## UTP--glucose-1-phosphate uridylyltransferase (UGP), Oryza sativa [Q93X08]

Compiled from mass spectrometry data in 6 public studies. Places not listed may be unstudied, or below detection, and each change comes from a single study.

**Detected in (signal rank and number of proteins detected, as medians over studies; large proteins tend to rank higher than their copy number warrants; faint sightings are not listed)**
- shoot (Oryza sativa with Rhizoctonia solani)	#35 of 4300 (1 study)
- shoot	#38 of 4300 (1 study)
- seedling	#60 of 4200 (1 study)
- leaf	#110 of 1300 (3 studies, 79 to 160)
- leaf (Oryza sativa with Schizotetranychus oryzae)	#72 of 510 (1 study)

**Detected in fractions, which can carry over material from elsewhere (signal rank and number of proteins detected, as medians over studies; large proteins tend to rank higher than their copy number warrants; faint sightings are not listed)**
- leaf, plasma membrane	#130 of 2000 (1 study)
- shoot, extracellular vesicles	#200 of 3900 (1 study)
- shoot, extracellular vesicles (Oryza sativa with Rhizoctonia solani)	#220 of 3300 (1 study)
- leaf sheath, plasma membrane	#190 of 1900 (1 study)
- etiolated seedling, plasma membrane	#190 of 1500 (1 study)